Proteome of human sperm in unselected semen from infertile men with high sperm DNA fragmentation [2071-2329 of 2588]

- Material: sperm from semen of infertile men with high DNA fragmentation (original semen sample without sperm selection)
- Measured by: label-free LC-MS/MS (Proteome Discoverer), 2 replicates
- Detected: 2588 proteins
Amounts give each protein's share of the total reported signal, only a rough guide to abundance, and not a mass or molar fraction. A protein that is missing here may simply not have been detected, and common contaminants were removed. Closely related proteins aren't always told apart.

2071. C17orf75	14 ppm
2072. CAPN2	14 ppm
2073. HLA-G	14 ppm
2074. PTPMT1	14 ppm
2075. TRIM69	14 ppm
2076. HNRNPUL1	14 ppm
2077. C10orf90	14 ppm
2078. CADM1	14 ppm
2079. EMD	14 ppm
2080. MAMDC2	14 ppm
2081. DAD1	14 ppm
2082. ALDH16A1	14 ppm
2083. KIF5A	14 ppm
2084. CFAP65	14 ppm
2085. THSD4	14 ppm
2086. EXOC1	14 ppm
2087. RPS26	14 ppm
2088. SH3BGRL3	14 ppm, found in 1 of 2
2089. IL1RL1	14 ppm, found in 1 of 2
2090. DDAH2	13 ppm
2091. SLC16A1	13 ppm
2092. RPS24	13 ppm
2093. GDPD3	13 ppm, found in 1 of 2
2094. VPS13D	13 ppm
2095. TMEM205	13 ppm
2096. DPYSL3	13 ppm
2097. SPAG16	13 ppm
2098. USP34	13 ppm
2099. ERGIC2	13 ppm
2100. ANXA13	13 ppm, found in 1 of 2
2101. STAT5B	13 ppm
2102. SPON2	13 ppm
2103. COPZ1	13 ppm, found in 1 of 2
2104. CISD1	13 ppm
2105. SPMAP2L	13 ppm
2106. TUBB2A	13 ppm
2107. LYZL1	13 ppm, found in 1 of 2
2108. RAB1A	13 ppm
2109. CFAP144P1	13 ppm, found in 1 of 2
2110. DRICH1	13 ppm
2111. SEMA3C	13 ppm
2112. TEX50	13 ppm
2113. CFAP90	13 ppm
2114. CANT1	13 ppm, found in 1 of 2
2115. LRBA	13 ppm
2116. ELP3	13 ppm, found in 1 of 2
2117. PBRM1	13 ppm, found in 1 of 2
2118. ACSL5	13 ppm
2119. KIAA2013	12 ppm
2120. SIRT5	12 ppm, found in 1 of 2
2121. RPS7	12 ppm, found in 1 of 2
2122. USH2A	12 ppm
2123. DEFB129	12 ppm
2124. SRPRB	12 ppm
2125. SCAMP3	12 ppm
2126. TTC27	12 ppm
2127. PSAPL1	12 ppm, found in 1 of 2
2128. CXorf65	12 ppm
2129. IFT22	12 ppm, found in 1 of 2
2130. NDUFS8	12 ppm
2131. NDUFS5	12 ppm
2132. EIF3D	12 ppm
2133. TRRAP	12 ppm
2134. HIKESHI	12 ppm, found in 1 of 2
2135. FAM78A	12 ppm, found in 1 of 2
2136. PRSS50	12 ppm
2137. H2BC21	12 ppm, found in 1 of 2
2138. FAM91A1	12 ppm
2139. EHBP1L1	12 ppm
2140. CEP76	12 ppm, found in 1 of 2
2141. NAPRT	12 ppm
2142. UBTD2	12 ppm
2143. ABCE1	12 ppm
2144. HGS	12 ppm
2145. ADAMTS1	12 ppm
2146. WFDC2	12 ppm
2147. GOLT1B	12 ppm
2148. DAG1	12 ppm
2149. ETFRF1	12 ppm
2150. TEX14	12 ppm
2151. GNPAT	12 ppm
2152. LIPT2	12 ppm, found in 1 of 2
2153. GALE	12 ppm
2154. DPEP1	12 ppm, found in 1 of 2
2155. RPL37A	12 ppm
2156. ILVBL	12 ppm, found in 1 of 2
2157. PFKFB2	12 ppm
2158. LIN7C	11 ppm, found in 1 of 2
2159. HEXB	11 ppm
2160. SH3GLB2	11 ppm
2161. SPMIP9	11 ppm
2162. YIF1A	11 ppm, found in 1 of 2
2163. LRRC51	11 ppm
2164. TSNAXIP1	11 ppm
2165. ETNK2	11 ppm
2166. GRIN2B	11 ppm, found in 1 of 2
2167. PRTN3	11 ppm, found in 1 of 2
2168. IGFBP4	11 ppm, found in 1 of 2
2169. EIF4H	11 ppm
2170. IQCK	11 ppm
2171. NDUFB4	11 ppm
2172. SYTL4	11 ppm, found in 1 of 2
2173. APLP2	11 ppm, found in 1 of 2
2174. AQP5	11 ppm
2175. ZMYND12	11 ppm
2176. TMF1	11 ppm
2177. ADAM7	11 ppm
2178. PPP1CB	11 ppm
2179. HNRNPA1	11 ppm, found in 1 of 2
2180. UQCRFS1	11 ppm
2181. USP2	11 ppm
2182. EFCAB14	11 ppm
2183. TOM1	10 ppm
2184. NAP1L4	10 ppm
2185. RTEL1	10 ppm
2186. DYNLT2	10 ppm
2187. ARL6IP5	10 ppm
2188. TTC41P	10 ppm, found in 1 of 2
2189. SPTB	10 ppm
2190. LNPK	10 ppm
2191. PDILT	10 ppm
2192. C8orf82	10 ppm, found in 1 of 2
2193. FBXL8	10 ppm
2194. MAT2B	10 ppm
2195. CFAP157	10 ppm
2196. LY6D	10 ppm, found in 1 of 2
2197. SLC25A15	10 ppm
2198. ATG3	10 ppm
2199. UBA3	10 ppm, found in 1 of 2
2200. SPATA24	10 ppm
2201. PRKAG1	10 ppm
2202. ACTL10	9.9 ppm
2203. SPMAP2	9.8 ppm
2204. BCAN	9.7 ppm, found in 1 of 2
2205. JMJD4	9.7 ppm, found in 1 of 2
2206. KPNA4	9.7 ppm
2207. EIF1AX	9.7 ppm
2208. TM9SF4	9.6 ppm
2209. DUF3456 domain-containing protein (F8W031)	9.6 ppm
2210. ILF3	9.6 ppm, found in 1 of 2
2211. SLC9B1	9.6 ppm, found in 1 of 2
2212. LYPLA2	9.5 ppm
2213. PHF8	9.4 ppm
2214. TBC1D21	9.4 ppm
2215. ABRACL	9.3 ppm
2216. SPATA33	9.3 ppm
2217. HSP90AA5P	9.2 ppm, found in 1 of 2
2218. CFAP46	9.2 ppm
2219. CROCC	9.2 ppm, found in 1 of 2
2220. CFAP95	9.2 ppm, found in 1 of 2
2221. CXCL16	9.2 ppm, found in 1 of 2
2222. EIF4G1	9.1 ppm
2223. B4GALT4	9.1 ppm
2224. AIP	9.1 ppm
2225. ALDH2	9 ppm
2226. HMGCS1	9 ppm, found in 1 of 2
2227. CCDC126	9 ppm
2228. ALDH3A2	8.9 ppm, found in 1 of 2
2229. PHF7	8.9 ppm
2230. NUDCD3	8.9 ppm, found in 1 of 2
2231. HOOK1	8.9 ppm, found in 1 of 2
2232. RBMXL2	8.9 ppm
2233. PIP5K1C	8.8 ppm
2234. MAB21L4	8.8 ppm
2235. AFG3L2	8.7 ppm
2236. ACADSB	8.7 ppm, found in 1 of 2
2237. RAC3	8.7 ppm
2238. FAM81B	8.7 ppm, found in 1 of 2
2239. GDPD1	8.7 ppm
2240. UBA5	8.7 ppm
2241. CLPSL1	8.6 ppm, found in 1 of 2
2242. CUL2	8.6 ppm
2243. LHPP	8.6 ppm
2244. TTC26	8.6 ppm
2245. ABL1	8.6 ppm, found in 1 of 2
2246. PPP2CA	8.6 ppm, found in 1 of 2
2247. GLOD4	8.5 ppm
2248. SRSF3	8.5 ppm, found in 1 of 2
2249. DDX1	8.5 ppm
2250. IL36G	8.5 ppm
2251. GPNMB	8.5 ppm
2252. NPR3	8.5 ppm
2253. RABL2B	8.5 ppm
2254. OAF	8.5 ppm, found in 1 of 2
2255. PIERCE1	8.4 ppm, found in 1 of 2
2256. HDHD2	8.4 ppm, found in 1 of 2
2257. CERT1	8.4 ppm
2258. CFAP61	8.4 ppm, found in 1 of 2
2259. OPA1	8.4 ppm, found in 1 of 2
2260. ITFG1	8.4 ppm
2261. SEC63	8.4 ppm
2262. PDLIM5	8.4 ppm, found in 1 of 2
2263. NDUFB10	8.3 ppm
2264. FAM187B	8.2 ppm, found in 1 of 2
2265. FAM162A	8.2 ppm
2266. DHX15	8.2 ppm
2267. SNX9	8.1 ppm
2268. NIPBL	8 ppm, found in 1 of 2
2269. TOMM22	8 ppm, found in 1 of 2
2270. EIF2B3	8 ppm, found in 1 of 2
2271. COTL1	8 ppm
2272. APOBEC3G	8 ppm
2273. VPS50	8 ppm
2274. ME1	8 ppm
2275. LUM	8 ppm
2276. Complement factor B (B4E1Z4)	7.9 ppm
2277. HKDC1	7.9 ppm
2278. CFAP119	7.9 ppm, found in 1 of 2
2279. ROCK2	7.9 ppm
2280. CTPS2	7.9 ppm
2281. ATP5PB	7.8 ppm
2282. IQCA1	7.8 ppm
2283. REXO2	7.7 ppm
2284. APPL2	7.7 ppm, found in 1 of 2
2285. MYO1B	7.7 ppm
2286. CHKB	7.6 ppm
2287. CIMIP2C	7.6 ppm
2288. SPATA31A3	7.6 ppm, found in 1 of 2
2289. HNRNPAB	7.5 ppm, found in 1 of 2
2290. NDUFA5	7.5 ppm
2291. AP1M1	7.5 ppm, found in 1 of 2
2292. IFT140	7.5 ppm, found in 1 of 2
2293. HDLBP	7.5 ppm
2294. CORO1A	7.5 ppm
2295. PBDC1	7.5 ppm, found in 1 of 2
2296. HLA-A	7.4 ppm, found in 1 of 2
2297. USP40	7.4 ppm
2298. MICOS13	7.4 ppm
2299. TOR1AIP1	7.3 ppm, found in 1 of 2
2300. CHORDC1	7.3 ppm
2301. ELAVL1	7.3 ppm
2302. TMEM126A	7.3 ppm
2303. TECR	7.3 ppm, found in 1 of 2
2304. GSTCD	7.3 ppm
2305. EIF5B	7.2 ppm
2306. NBEA	7.2 ppm
2307. ERCC2	7.2 ppm, found in 1 of 2
2308. RTCA	7.2 ppm
2309. STKLD1	7.2 ppm, found in 1 of 2
2310. RPS6KA3	7.1 ppm, found in 1 of 2
2311. COPE	7.1 ppm, found in 1 of 2
2312. ACP6	7.1 ppm
2313. ITGAM	7 ppm, found in 1 of 2
2314. MYL6B	7 ppm
2315. CRLF3	7 ppm
2316. CLPTM1	6.9 ppm, found in 1 of 2
2317. LGALS1	6.9 ppm, found in 1 of 2
2318. NAGA	6.9 ppm
2319. CFAP43	6.9 ppm
2320. GALNT12	6.7 ppm, found in 1 of 2
2321. NCL	6.7 ppm, found in 1 of 2
2322. GUSB	6.7 ppm
2323. OCRL	6.7 ppm
2324. CSNK1A1	6.7 ppm
2325. GSK3B	6.7 ppm, found in 1 of 2
2326. NUP50	6.7 ppm, found in 1 of 2
2327. KRAS	6.7 ppm, found in 1 of 2
2328. ACTR1B	6.6 ppm, found in 1 of 2
2329. HNRNPL	6.6 ppm, found in 1 of 2